## cotS (Spore coat protein S) in Bacillus subtilis

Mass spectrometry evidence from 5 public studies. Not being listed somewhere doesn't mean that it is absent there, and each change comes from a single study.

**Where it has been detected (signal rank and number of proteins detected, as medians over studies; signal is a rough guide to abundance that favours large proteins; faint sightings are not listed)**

* endospores | rank 29 of 140 (1 study)
* spores | rank 510 of 1500 (2 studies, 78 to 950)
* cultured cells | rank 890 of 1700 (2 studies, 340 to 1400)

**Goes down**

* ymcA deletion vs wild type, before heat shock — Bacillus subtilis cultures grown in LB medium at 37 °C — quantified only in WT 0 min (n=3)